**Caenorhabditis elegans Separin homolog sep-1 (sep-1)**

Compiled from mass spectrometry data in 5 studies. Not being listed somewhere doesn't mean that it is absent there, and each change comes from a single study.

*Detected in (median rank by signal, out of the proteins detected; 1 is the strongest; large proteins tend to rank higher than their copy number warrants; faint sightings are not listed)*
young adult	rank 2400 of 5200 (2 studies, 2300 to 2500)
whole animal	rank 2700 of 5500 (2 studies, 2600 to 2900)

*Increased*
adult day 10 vs adult day 1 — single whole adult Caenorhabditis elegans worms — quantified only in Day 10 (n=10)